Protein abundance in engineered Pseudomonas putida KT2440 strains built to make unnatural lactams (1 to 459 of 1836)

Pseudomonas putida KT2440 is a soil bacterium widely used as a chassis for making chemicals. Here it was engineered to express reprogrammed type I modular polyketide synthases, large assembly-line enzymes whose modules were rearranged to build five-carbon lactams that can serve as nylon monomers. The host was also modified so it would not break down the product, and extra genes supplied unusual acyl-CoA building blocks. This page pools the whole-cell proteomes of the knockout host strain and the polyketide synthase-expressing strains grown in several media.

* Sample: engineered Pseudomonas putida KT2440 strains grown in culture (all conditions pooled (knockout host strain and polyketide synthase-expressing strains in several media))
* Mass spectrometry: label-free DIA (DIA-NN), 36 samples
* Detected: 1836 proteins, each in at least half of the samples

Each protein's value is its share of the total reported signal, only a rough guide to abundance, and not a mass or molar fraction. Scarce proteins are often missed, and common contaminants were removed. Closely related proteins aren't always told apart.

Chaperonin GroEL (groEL): 2.9%; Elongation factor Tu-B (tufB): 2.7%; Chaperone protein DnaK (dnaK): 1.1%; Elongation factor G 1 (fusA): 1%; 30S ribosomal protein S1 (rpsA): 0.97%; Pyruvate dehydrogenase E1 component (aceE): 0.95%; Aconitate hydratase B (acnB): 0.95%; Glutamine synthetase (glnA): 0.91%; Succinate--CoA ligase [ADP-forming] subunit beta (sucC): 0.87%; ATP synthase subunit beta (atpD): 0.83%; ABFPUB_001134: 0.82%, found in 28 of 36; Chaperone protein HtpG (htpG): 0.81%; Multidrug efflux RND transporter MexF (mexF): 0.75%; DUF4214 domain-containing protein (PP_1794): 0.73%; DNA-directed RNA polymerase subunit beta (rpoB): 0.7%; Dihydrolipoyllysine-residue succinyltransferase component of 2-oxoglutarate dehydrogenase complex (kgdB): 0.68%; DNA-directed RNA polymerase subunit beta' (rpoC): 0.66%; Elongation factor Ts (tsf): 0.63%; ATP synthase subunit alpha (atpA): 0.63%; Multidrug efflux RND membrane fusion protein MexE (mexE): 0.62%; Large ribosomal subunit protein uL1 (rplA): 0.62%; Large ribosomal subunit protein uL2 (rplB): 0.6%; Succinyl-CoA ligase (sucD): 0.6%; Antioxidant, AhpC/Tsa family (PP_1084): 0.58%; Acetyltransferase component of pyruvate dehydrogenase complex (aceF): 0.54%; Chaperone protein ClpB (clpB): 0.5%; Isocitrate dehydrogenase, NADP-dependent, monomeric-type (PP_4012): 0.49%; Polyribonucleotide nucleotidyltransferase (pnp): 0.47%; ABFPUB_001128: 0.46%, found in 30 of 36.
Polyhydroxyalkanoate granule-associated protein GA1 (PP_5008): 0.44%; Trigger factor (tig): 0.44%; Ketol-acid reductoisomerase (NADP(+)) (ilvC): 0.43%; 2-oxoglutarate dehydrogenase, E1 component (kgdA): 0.43%; Large ribosomal subunit protein uL3 (rplC): 0.43%; Type VI secretion system effector, Hcp1 family (PP_3089): 0.43%; Dihydrolipoyl dehydrogenase (lpdG): 0.42%; DNA-binding protein HU-beta (hupB): 0.42%; Arginine deiminase (arcA): 0.42%; Large ribosomal subunit protein uL5 (rplE): 0.41%; Isocitrate dehydrogenase (icd): 0.4%; Glucose-6-phosphate 1-dehydrogenase (zwf-1): 0.39%; Co-chaperonin GroES (groES): 0.39%; Small ribosomal subunit protein uS7 (rpsG): 0.36%; Catalase-peroxidase (katG): 0.35%; Protein kinase (PP_0397): 0.34%; Small ribosomal subunit protein uS8 (rpsH): 0.33%; Glyceraldehyde-3-phosphate dehydrogenase (gap-2): 0.33%; Alpha-1,4 glucan phosphorylase (glgP): 0.32%; Alcohol dehydrogenase, zinc-containing (PP_2827): 0.32%; Flagellin (fliC): 0.29%; Outer membrane protein OprF (oprF): 0.28%; Citrate synthase (gltA): 0.28%; Multidrug efflux RND outer membrane protein OprN (oprN): 0.28%; Glutamate synthase, large subunit (gltB): 0.28%; Ribonuclease E (rne): 0.27%; Translation initiation factor IF-2 (infB): 0.27%; Sugar ABC transporter, periplasmic sugar-binding protein (PP_1015): 0.27%; Small ribosomal subunit protein uS10 (rpsJ): 0.27%.
Carbamoyl phosphate synthase large chain (carB): 0.27%; Argininosuccinate synthase (argG): 0.27%; Ornithine carbamoyltransferase, catabolic (arcB): 0.27%; Surface adhesion protein, putative (PP_0168): 0.26%; Electron transfer flavoprotein, beta subunit (PP_4202): 0.26%; Large ribosomal subunit protein uL16 (rplP): 0.26%; Alanine--tRNA ligase (alaS): 0.25%; Oxaloacetate decarboxylase, alpha subunit (oadA): 0.25%; Malic enzyme (maeB): 0.25%; Large ribosomal subunit protein bL25 (rplY): 0.25%; Large ribosomal subunit protein bL12 (rplL): 0.24%; 2-dehydro-3-deoxyphosphogluconate aldolase/4-hydroxy-2-oxoglutarate aldolase (eda): 0.24%; Small ribosomal subunit protein uS3 (rpsC): 0.24%; ABC transporter, ATP-binding protein (PP_1895): 0.24%; Alcohol dehydrogenase, zinc-containing (PP_3839): 0.24%; Aspartate--tRNA(Asp/Asn) ligase (aspS): 0.24%; ABFPUB_001129: 0.23%, found in 29 of 36; Pyruvate kinase (pykA): 0.23%; Fructose-1,6-bisphosphate aldolase (fda): 0.23%; Succinate dehydrogenase flavoprotein subunit (sdhA): 0.23%; Large ribosomal subunit protein uL10 (rplJ): 0.22%; Nucleoside diphosphate kinase (ndk): 0.22%; ABFPUB_002447: 0.22%, found in 26 of 36; Glyceraldehyde-3-phosphate dehydrogenase, putative (PP_3443): 0.22%; Large ribosomal subunit protein bL19 (rplS): 0.22%; 6-phosphogluconolactonase (pgl): 0.21%; Transcription termination/antitermination protein NusA (nusA): 0.21%; Outer membrane lipoprotein OprI (oprI): 0.21%; Cell division protein ftsA (ftsA): 0.21%.
DNA-directed RNA polymerase subunit alpha (rpoA): 0.21%; General amino acid ABC transporter, periplasmic binding protein (aapJ): 0.21%; DNA-binding protein HU, form N (hupN): 0.21%; Fumarate hydratase, class I (PP_0897): 0.21%; Branched-chain amino acid ABC transporter, periplasmic amino acid-binding protein (PP_4867): 0.2%; Glyceraldehyde-3-phosphate dehydrogenase (gap-1): 0.2%; Small ribosomal subunit protein uS2 (rpsB): 0.2%; Acetyl-CoA carboxylase, biotin carboxylase (accC-1): 0.2%; Cold shock protein CspA (cspA-2): 0.2%; Electron transfer flavoprotein, alpha subunit (PP_4201): 0.2%; NAD-specific glutamate dehydrogenase (PP_2080): 0.2%; Large ribosomal subunit protein uL4 (rplD): 0.19%; Phosphoribosylformylglycinamidine synthase (purL): 0.19%; Large ribosomal subunit protein uL11 (rplK): 0.19%; Elongation factor P (efp): 0.19%; ATP-dependent protease ATPase subunit HslU (hslU): 0.19%; Cell division protein FtsZ (ftsZ): 0.19%; Alginate biosynthesis negative regulator, serine protease AlgY (algY): 0.19%; Small ribosomal subunit protein uS4 (rpsD): 0.19%; Small ribosomal subunit protein uS5 (rpsE): 0.18%; D-3-phosphoglycerate dehydrogenase (serA): 0.18%; Phosphoenolpyruvate synthase (ppsA): 0.18%; Sulfate adenylyltransferase subunit 1 (cysNC): 0.18%; Transcription termination factor Rho (rho): 0.18%; 6-phosphogluconate dehydratase (edd): 0.18%; ATP synthase subunit b (atpF): 0.17%; 5-aminovalerate aminotransferase DavT (davT): 0.17%; Polyhydroxyalkanoate granule-associated protein GA2 (PP_5007): 0.17%; NADH-quinone oxidoreductase subunit G (nuoG): 0.17%.
ATP-dependent Clp protease, ATP-binding subunit ClpA (clpA): 0.17%; Large ribosomal subunit protein bL9 (rplI): 0.17%; Serine hydroxymethyltransferase 2 (glyA2): 0.17%; Two-component response regulator NtrC (ntrC): 0.17%; Transcriptional regulator MvaT, P16 subunit (PP_1366): 0.17%; Probable thiol peroxidase (tpx): 0.17%; Agglutination protein (tolC): 0.17%; Rod shape-determining protein MreB (mreB): 0.17%; Small ribosomal subunit protein bS16 (rpsP): 0.17%; DNA-binding stress protein, putative (PP_1210): 0.16%; Tail-specific protease prc (prc): 0.16%; Protein translocase subunit SecA (secA): 0.16%; Large ribosomal subunit protein uL15 (rplO): 0.16%; Transketolase (tktA): 0.16%; CTP synthase (pyrG): 0.16%; Aldehyde dehydrogenase family protein (PP_0545): 0.15%; Small ribosomal subunit protein uS11 (rpsK): 0.15%; ATP-dependent Clp protease ATP-binding subunit ClpX (clpX): 0.15%; Branched-chain-amino-acid aminotransferase (ilvE): 0.15%; Valine--tRNA ligase (valS): 0.15%; GTP-binding protein TypA/BipA (PP_5044): 0.15%; Large ribosomal subunit protein uL6 (rplF): 0.15%; Acetyl-CoA carboxylase, biotin carboxylase (accC-2): 0.15%; Aspartate kinase (PP_4473): 0.15%; Ribosome-recycling factor (frr): 0.15%; ABFPUB_002452: 0.14%, found in 31 of 36; Translation initiation factor IF-3 (infC): 0.14%; Sulphite reductase hemoprotein, beta subunit (cysI): 0.14%; Ribonucleoside-diphosphate reductase (nrdA): 0.14%.
Glutamate synthase, small subunit, putative (PP_4037): 0.14%; Small ribosomal subunit protein uS13 (rpsM): 0.14%; Large ribosomal subunit protein uL24 (rplX): 0.14%; Glutarate-semialdehyde dehydrogenase (davD): 0.14%; Small ribosomal subunit protein bS21 (rpsU): 0.14%; GMP synthase [glutamine-hydrolyzing] (guaA): 0.14%; OmpA family protein (PP_1121): 0.14%; Adenylosuccinate synthetase (purA): 0.14%; S-adenosylmethionine synthase (metK): 0.13%; Dihydroxy-acid dehydratase (ilvD): 0.13%; Lon protease (lon-2): 0.13%; Universal stress protein family (PP_2648): 0.13%; NADH-quinone oxidoreductase subunit C/D (nuoC): 0.13%; Lysine--tRNA ligase (lysS): 0.13%; 3-hydroxyisobutyrate dehydrogenase (mmsB): 0.13%; Acetyl-coenzyme A synthetase 1 (acsA1): 0.13%; Aconitate hydratase (acnA): 0.13%; Methylmalonate semialdehyde dehydrogenase (mmsA-2): 0.12%; Cell division protein ZipA (zipA): 0.12%; Probable cytosol aminopeptidase (pepA): 0.12%; Small ribosomal subunit protein uS9 (rpsI): 0.12%; RNA polymerase sigma factor RpoD (rpoD): 0.12%; Peptidoglycan-associated lipoprotein (pal): 0.12%; Carbonic anhydrase (cynT): 0.12%; Phenylalanine--tRNA ligase beta subunit (pheT): 0.12%; Putrescine ABC transporter, periplasmic putrescine-binding protein (potF-2): 0.12%; Peptidyl-prolyl cis-trans isomerase (ppiB): 0.12%; Oligopeptidase A (prlC): 0.12%; Enoyl-[acyl-carrier-protein] reductase [NADH] (fabV): 0.12%.
Quinone reductase (chrR): 0.12%; DUF2934 domain-containing protein (PP_4054): 0.12%; Small ribosomal subunit protein bS6 (rpsF): 0.12%; Cysteine desulfurase IscS (iscS): 0.12%; Transcriptional regulator MvaT, P16 subunit, putative (PP_2947): 0.12%; Argininosuccinate lyase (argH): 0.12%; Outer membrane protein H1 (oprH): 0.12%; ATP-dependent RNA helicase DeaD (deaD): 0.12%; Aminopeptidase N (pepN): 0.12%; GDP-mannose 4,6-dehydratase (gmd): 0.12%; ABC transporter, ATP-binding protein (PP_0674): 0.12%; 2-isopropylmalate synthase (leuA): 0.11%; LysM domain protein (PP_0258): 0.11%; Threonine--tRNA ligase (thrS): 0.11%; DUF1329 domain-containing protein (PP_0766): 0.11%; Phosphoglycerate kinase (pgk): 0.11%; Isoleucine--tRNA ligase (ileS): 0.11%; Poly(3-hydroxyalkanoate) polymerase 2 (phaC): 0.11%; ATP synthase gamma chain (atpG): 0.11%; Outer membrane protein OmpH (ompH): 0.11%; Inosine-5'-monophosphate dehydrogenase (guaB): 0.11%; Lon protease (lon-1): 0.11%; Small ribosomal subunit protein uS12 (rpsL): 0.11%; HflK protein (hflK): 0.11%; Large ribosomal subunit protein uL18 (rplR): 0.11%; 2,3,4,5-tetrahydropyridine-2,6-dicarboxylate N-succinyltransferase (dapD): 0.11%; Large ribosomal subunit protein bL21 (rplU): 0.11%; Elongation factor G 2 (fusB/fusA): 0.11%; 4-hydroxy-tetrahydrodipicolinate reductase (dapB): 0.11%.
Large ribosomal subunit protein uL13 (rplM): 0.11%; Leucine--tRNA ligase (leuS): 0.11%; NH(3)-dependent NAD(+) synthetase (nadE): 0.11%; Acetolactate synthase, catabolic, putative (PP_1157): 0.11%; Proline--tRNA ligase (proS): 0.1%; Adenylate kinase (adk): 0.1%; Imelysin-like domain-containing protein (PP_0913): 0.1%; Beta sliding clamp (dnaN): 0.1%; Aromatic-amino-acid aminotransferase (tyrB-1): 0.1%; Adenylosuccinate lyase (purB): 0.1%; Acetyl-CoA carboxylase, biotin carboxyl carrier protein (accB): 0.1%; Amino acid ABC transporter, periplasmic amino acid-binding protein (PP_1071): 0.1%; 3-oxoacyl-(Acyl-carrier-protein) synthase I (fabB): 0.099%; DNA gyrase subunit A (gyrA): 0.098%; Acetolactate synthase (ilvB): 0.098%; Elongation factor Tu-A (tufA): 0.098%; Glucose-6-phosphate isomerase 2 (pgi2/pgi1): 0.097%; Nitrogen regulatory protein P-II (PP_5234): 0.096%; Sugar ABC transporter, ATP-binding subunit (PP_1018): 0.096%; Small ribosomal subunit protein uS14 (rpsN): 0.096%; Tol-Pal system protein TolB (tolB): 0.096%; Uncharacterized protein (PP_3611): 0.095%; Tryptophan synthase beta chain (trpB): 0.093%; Large ribosomal subunit protein bL28 (rpmB): 0.093%; UDP-3-O-acyl-N-acetylglucosamine deacetylase (lpxC): 0.092%; Fatty acid oxidation complex subunit alpha (fadB): 0.091%; Glycogen operon protein GlgX homolog (glgX): 0.091%; Enolase (eno): 0.091%; Threonine synthase (thrC): 0.091%.
Ribonuclease R (vacB): 0.09%; Xenobiotic reductase, putative (PP_1478): 0.09%; Medium-chain-fatty-acid CoA ligase (PP_0763): 0.09%; 2-ketogluconate 6-phosphate reductase (kguD): 0.089%; NADH dehydrogenase I, F subunit (nuoF): 0.089%; AsmA domain-containing protein (PP_0287): 0.089%; ATP-dependent protease, putative (PP_0680): 0.089%; Large ribosomal subunit protein uL14 (rplN): 0.089%; Large ribosomal subunit protein uL29 (rpmC): 0.088%; Transcriptional regulator MvaT, P16 subunit, putative (PP_3765): 0.088%; Glutamate synthase, small subunit (gltD): 0.088%; Bifunctional purine biosynthesis protein PurH (purH): 0.088%; Large ribosomal subunit protein bL17 (rplQ): 0.087%; Peptidyl-prolyl cis-trans isomerase (fklB-2): 0.087%; D-alanyl-D-alanine carboxypeptidase (dacA): 0.087%; Glycine--tRNA ligase beta subunit (glyS): 0.086%; DNA-binding response regulator (PP_1635): 0.086%; Peptidylprolyl isomerase (PP_2304): 0.086%; 3-oxoacyl-(Acyl-carrier-protein) reductase (fabG): 0.086%; Saccharopine dehydrogenase (PP_2928): 0.085%; Motility protein fimV (PP_1993): 0.084%; Dihydroorotate dehydrogenase family protein (PP_4038): 0.084%; Putrescine ABC transporter, periplasmic putrescine-binding protein (potF-1): 0.084%; Polyphosphate kinase (ppk): 0.083%; Methionine--tRNA ligase (metG): 0.083%; DUF4174 domain-containing protein (PP_2396): 0.083%; Acetyltransferase, GNAT family (PP_0541): 0.082%; Delta-aminolevulinic acid dehydratase (hemB-1): 0.082%; Bifunctional protein PutA (putA): 0.081%.
Arginine--tRNA ligase (argS): 0.081%; Small ribosomal subunit protein uS19 (rpsS): 0.081%; Acetyl-coenzyme A carboxylase carboxyl transferase subunit beta (accD): 0.081%; Circularly permuted ATP-grasp type 2 domain-containing protein (PP_2688): 0.08%; Ferroxidase (bfr): 0.079%; DUF3313 domain-containing protein (PP_3145): 0.078%; DNA-binding response regulator OmpR (ompR-1): 0.078%; Site-determining protein (minD): 0.078%; Phosphoribosylformylglycinamidine cyclo-ligase (purM): 0.077%; Dienelactone hydrolase family protein (PP_4178): 0.077%; Glutamine synthetase, putative (PP_5183): 0.077%; Succinate dehydrogenase, iron-sulfur protein (sdhB): 0.077%; Formate-dependent phosphoribosylglycinamide formyltransferase (purT): 0.076%; OmpA family protein (PP_0773): 0.075%; ATP-dependent RNA helicase RhlE (rhlE): 0.075%; Anthranilate synthase, component I (trpE): 0.075%; Thiosulfate sulfurtransferase, putative (PP_5118): 0.074%; Protein HflC (hflC): 0.074%; Aminotransferase, class I (PP_0817): 0.074%; Purine-binding chemotaxis protein CheW (cheW): 0.074%; DNA topoisomerase 1 (topA): 0.074%; Amidophosphoribosyltransferase (purF): 0.074%; Ribose-phosphate pyrophosphokinase (prs): 0.073%; Serine--tRNA ligase (serS): 0.073%; Chaperone protein DnaJ (dnaJ): 0.073%; Large ribosomal subunit protein uL23 (rplW): 0.073%; Gluconate transporter (gntP): 0.072%; RNA-binding protein Hfq (hfq): 0.072%; Large ribosomal subunit protein bL20 (rplT): 0.071%.
6,7-dimethyl-8-ribityllumazine synthase (ribH): 0.071%; 3-isopropylmalate dehydrogenase (leuB): 0.071%; Glutamate--tRNA ligase (gltX): 0.071%; Elongation factor 4 (lepA): 0.071%; Cold-shock domain family protein (PP_0985): 0.071%; Decarboxylase family protein (PP_3662): 0.071%; Glycosyl transferase, putative (PP_1786): 0.07%; Alginate regulatory protein AlgP (algP): 0.07%; Acyl-CoA dehydrogenase family protein (PP_0368): 0.069%; Mannosyltransferase, putative (PP_1780): 0.069%; UDP-N-acetylmuramoyl-L-alanyl-D-glutamate--2,6-diaminopimelate ligase (murE): 0.068%; OmpA family protein (PP_1502): 0.068%; Transcription-repair-coupling factor (mfd): 0.067%; Glutamate-1-semialdehyde 2,1-aminomutase (hemL): 0.067%; Dihydroorotase (pyrC): 0.067%; 3-phosphoshikimate 1-carboxyvinyltransferase (PP_1770): 0.066%; GTP pyrophosphokinase (relA): 0.066%; Quinone oxidoreductase (qor-1): 0.066%; Poly(3-hydroxyalkanoate) polymerase 2 (phaA): 0.066%; UDP-N-acetylmuramate:L-alanyl-gamma-D-glutamyl-meso-diaminopimelate ligase (mpl): 0.066%; Recombination-associated protein RdgC (rdgC): 0.066%; ATP phosphoribosyltransferase regulatory subunit (hisZ): 0.065%; UDP-N-acetylmuramoyl-tripeptide--D-alanyl-D-alanine ligase (murF): 0.065%; Acyl carrier protein (acpP): 0.065%; Electron transfer flavoprotein-ubiquinone oxidoreductase, putative (PP_4203): 0.064%; PmbA protein (pmbA): 0.064%; Lipoprotein, putative (PP_1238): 0.064%; Inorganic pyrophosphatase (ppa): 0.064%; Glutamine--tRNA ligase (glnS): 0.063%.
Branched-chain amino acid ABC transporter, periplasmic amino acid-binding protein (braC): 0.063%; Type IV piliation protein (PP_0395): 0.063%; Acetolactate synthase, small subunit (ilvN): 0.063%; Acetylglutamate kinase (argB): 0.063%; ABFPUB_001130: 0.063%, found in 18 of 36; 3-isopropylmalate dehydratase large subunit (leuC): 0.063%; Helicase HerA central domain-containing protein (PP_4448): 0.063%; ATP-dependent zinc metalloprotease FtsH (ftsH): 0.063%; UPF0229 protein PP_0396 (PP_0396): 0.062%; Glutamyl-tRNA(Gln) amidotransferase subunit A (gatA): 0.062%; Cysteine ABC transporter, periplasmic cysteine-binding protein, putative (PP_0227): 0.062%; ATP synthase subunit delta (atpH): 0.062%; Glucans biosynthesis protein G (opgG): 0.061%; DUF883 domain-containing protein (PP_2105): 0.061%; Acyl-CoA dehydrogenase, putative (PP_1893): 0.061%; N-acetyl-gamma-glutamyl-phosphate reductase 1 (argC1): 0.061%; Protein-export protein SecB (secB): 0.06%; Glycine betaine-binding protein, putative (PP_1741): 0.06%; Phosphopantetheine adenylyltransferase (coaD): 0.06%; ABFPUB_001125: 0.06%, found in 31 of 36; UPF0312 protein PP_4981 (PP_4981): 0.059%; DNA gyrase subunit B (gyrB): 0.059%; Aspartate carbamoyltransferase catalytic subunit (pyrB): 0.059%; Aspartyl/glutamyl-tRNA(Asn/Gln) amidotransferase subunit B (gatB): 0.059%; Hydrolase, isochorismatase family (PP_0711): 0.059%; Carbamate kinase (arcC): 0.059%; Mannose-6-phosphate isomerase/mannose-1-phosphate guanylyltransferase (PP_1776): 0.059%; Phosphoenolpyruvate-protein phosphotransferase PtsP (ptsP): 0.059%; 4-alpha-glucanotransferase (malQ): 0.058%.
Bifunctional protein GlmU (glmU): 0.058%; Aspartate-semialdehyde dehydrogenase (asd): 0.058%; ATP-dependent Clp protease proteolytic subunit (clpP): 0.058%; Cysteine synthase (cysK): 0.058%; Imelysin-like domain-containing protein (PP_0909): 0.058%; ATP-dependent RNA helicase, DEAD box family (PP_4532): 0.058%; Acetylornithine aminotransferase (argD): 0.057%; Transcriptional regulatory protein PhoP (phoP): 0.057%; Fumarate hydratase class II (fumC): 0.057%; Polyphosphate kinase-2-related domain-containing protein (PP_1752): 0.057%; Carbamoyl phosphate synthase small chain (carA): 0.057%; Acetyl-coenzyme A carboxylase carboxyl transferase subunit alpha (accA): 0.057%; Carbamoyltransferase, NodU family (PP_4944): 0.056%; Fructose-1,6-bisphosphatase class 1 (fbp): 0.056%; Histidinol dehydrogenase (hisD): 0.056%; N-carbamoyl-beta-alanine amidohydrolase, putative (PP_4034): 0.056%; ATP-binding protein (PP_3988): 0.056%; Thioredoxin (trx-2): 0.056%; UTP--glucose-1-phosphate uridylyltransferase (galU): 0.055%; Homoserine dehydrogenase (hom): 0.055%; Phosphoserine aminotransferase (serC): 0.055%; Curved DNA-binding protein (cbpA): 0.055%; Phenylalanine--tRNA ligase alpha subunit (pheS): 0.055%; Putative 4-hydroxy-4-methyl-2-oxoglutarate aldolase (PP_2084): 0.054%; NADH-quinone oxidoreductase subunit I (nuoI): 0.054%; Tryptophan--tRNA ligase (trpS): 0.054%; Soluble pyridine nucleotide transhydrogenase (sthA): 0.054%; Outer membrane protein assembly factor BamB (bamB): 0.053%; DUF2076 domain-containing protein (PP_4770): 0.053%.
1-(5-phosphoribosyl)-5-[(5-phosphoribosylamino)methylideneamino] imidazole-4-carboxamide isomerase (hisA): 0.053%; Antioxidant protein LsfA (lsfA): 0.053%; Aromatic-amino-acid aminotransferase (tyrB-2): 0.053%; Phosphoenolpyruvate carboxylase (ppc): 0.053%; Cyclopropane-fatty-acyl-phospholipid synthase, putative (PP_5365): 0.053%; UDP-N-acetylglucosamine 1-carboxyvinyltransferase (murA): 0.053%; DNA polymerase I (polA): 0.052%; Amino acid ABC transporter, periplasmic amino acid-binding protein (PP_0282): 0.052%; Beta-ketothiolase (PP_3754): 0.052%; Protein translocase subunit SecD (secD): 0.052%; PhoH family protein (PP_1291): 0.052%; 3-oxoacyl-(Acyl-carrier-protein) synthase III, putative (PP_4545): 0.052%; Histidine--tRNA ligase (hisS): 0.052%; Glucose dehydrogenase (Pyrroloquinoline-quinone) (gcd): 0.052%; Aconitate hydratase, putative (PP_2336): 0.052%; Glucokinase (glk): 0.051%; Cysteine--tRNA ligase (cysS): 0.051%; Chaperone SurA (surA): 0.051%; Protein GrpE (grpE): 0.051%; Alcohol dehydrogenase, zinc-containing (PP_1816): 0.051%; Tryptophan synthase alpha chain (trpA): 0.05%; 2,3-bisphosphoglycerate-independent phosphoglycerate mutase (gpmI): 0.05%; Carboxyl-terminal protease (PP_5058): 0.05%; Nitroreductase family protein (PP_4506): 0.05%; Lipoprotein, putative (PP_1325): 0.049%; Chromosomal replication initiator protein DnaA (dnaA): 0.049%; Cytidylate kinase (cmk): 0.049%; Betaine aldehyde dehydrogenase, putative (PP_1481): 0.049%; Lipoprotein, putative (PP_0753): 0.049%.
RNA polymerase-binding transcription factor DksA (dksA): 0.048%; Universal stress protein family (PP_2187): 0.048%; Aminoglycoside phosphotransferase domain-containing protein (PP_4684): 0.048%; Glutamate 5-kinase (proB): 0.048%; Agmatinase, putative (PP_4523): 0.048%, found in 31 of 36; 3-oxoacyl-(Acyl-carrier-protein) reductase (PP_0581): 0.048%; UDP-N-acetylmuramoylalanine--D-glutamate ligase (murD): 0.048%; Outer membrane protein assembly factor BamA (bamA): 0.048%; Toluene tolerance ABC efflux transporter, ATP-binding protein (ttg2A): 0.048%; Large ribosomal subunit protein uL22 (rplV): 0.048%; Basic amino acid ABC transporter, periplasmic basic amino acid-binding protein (PP_4486): 0.047%; GTPase Der (der): 0.047%; DUF748 domain-containing protein (PP_4704): 0.047%; Iron ABC transporter, periplasmic iron-binding protein, putative (PP_4881): 0.047%; Nucleotide-binding protein PP_1352 (PP_1352): 0.047%; Toluene-tolerance protein (ttg2D): 0.047%; Transcriptional regulator FleQ (fleQ): 0.047%; Ribosome-binding ATPase YchF (ychF): 0.047%; Organic hydroperoxide resistance protein (ohr): 0.046%; DNA topoisomerase 4 subunit A (parC): 0.046%; Heat-shock protein IbpA (ibpA): 0.046%; Small ribosomal subunit protein uS17 (rpsQ): 0.046%; Formate dehydrogenase, iron-sulfur subunit (PP_0490): 0.046%; ThiJ/PfpI family protein (PP_3431): 0.046%; Flagellar hook-associated protein 2 (fliD): 0.046%; Alpha-1,4-glucan:maltose-1-phosphate maltosyltransferase (glgE): 0.046%; Alginate biosynthesis protein PprA (pprA): 0.045%; Preprotein translocase, YajC subunit (yajC): 0.045%; Large ribosomal subunit protein bL32 (rpmF): 0.045%.
Phosphoribosylaminoimidazole-succinocarboxamide synthase (purC): 0.045%; Octylprenyl diphosphate synthase (ispB): 0.045%; Probable malate:quinone oxidoreductase 1 (mqo1): 0.045%; dTDP-glucose 4,6-dehydratase (rmlB): 0.045%; 2-methylisocitrate lyase (prpB): 0.045%; 4-hydroxy-3-methylbut-2-en-1-yl diphosphate synthase (flavodoxin) (ispG): 0.045%; Large ribosomal subunit protein bL27 (rpmA): 0.045%; Ethanolamine ammonia-lyase small subunit (eutC): 0.045%; Citrate synthase (PP_2335): 0.044%; 1-deoxy-D-xylulose-5-phosphate synthase (dxs): 0.044%; HemY protein (hemY): 0.044%; Epimerase KguE, putative (PP_3379): 0.044%; Malate synthase G (glcB): 0.044%; Endoribonuclease (PP_5303): 0.044%; O-acetylhomoserine sulfhydrylase (metY): 0.044%; 1,4-alpha-glucan branching enzyme GlgB (glgB): 0.044%; Branched-chain amino acid ABC transporter, periplasmic amino acid-binding protein, putative (PP_4841): 0.044%; SPOR domain-containing protein (PP_5077): 0.044%; D-alanine--D-alanine ligase B (ddlB): 0.043%; Glycine betaine/L-proline ABC transporter, periplasmic binding protein (PP_0296): 0.043%; Protein RecA (recA): 0.043%; Histidine kinase (ntrB): 0.042%; Dihydroorotate dehydrogenase (quinone) (pyrD): 0.042%; DUF2333 family protein (PP_0564): 0.042%.

The most abundant native proteins are what a growing bacterium needs: GroEL, elongation factors Tu and G, DnaK, ribosomal proteins, and enzymes of the pyruvate dehydrogenase complex and the TCA cycle. Entries with ABFPUB identifiers and no names, two of them among the more abundant, are most likely the introduced heterologous proteins, which the knockout host strain alone does not carry. The MexEF efflux pump also ranks high.